## Homo sapiens Zinc finger protein 529 (ZNF529) [Q6P280]

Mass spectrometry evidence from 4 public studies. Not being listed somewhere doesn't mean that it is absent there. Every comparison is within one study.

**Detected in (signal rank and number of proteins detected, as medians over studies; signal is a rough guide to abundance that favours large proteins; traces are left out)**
• blastocyst [rank 2900 of 5800 (1 study)]
• germinal vesicle oocytes [rank 3300 of 6000 (1 study)]
• HEK293 cells [rank 5900 of 8700 (1 study)]

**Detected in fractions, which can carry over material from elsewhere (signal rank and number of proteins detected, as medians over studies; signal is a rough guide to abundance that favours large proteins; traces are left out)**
• engineered vascular tissue, soluble extract [rank 2400 of 8100 (1 study)]

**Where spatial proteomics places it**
• nucleus [NCI-H727 cells]